== Arabidopsis thaliana At5g35660 (Glycine-rich protein family) ==

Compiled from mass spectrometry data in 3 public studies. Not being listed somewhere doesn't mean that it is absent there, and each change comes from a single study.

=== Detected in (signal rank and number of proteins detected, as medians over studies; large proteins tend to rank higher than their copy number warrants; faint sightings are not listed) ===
dry seed | #45 of 2800 (1 study)
seed | #32 of 1000 (1 study)

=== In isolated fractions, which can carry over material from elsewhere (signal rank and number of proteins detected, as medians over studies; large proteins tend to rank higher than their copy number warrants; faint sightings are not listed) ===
seed, heat-stable proteome | #72 of 250 (1 study)

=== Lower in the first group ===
YFP-AFP2 overexpression vs dwa1 dwa2 double mutant, both in dwa1 dwa2 background — dry seeds of Arabidopsis thaliana — 3.7× (n=3)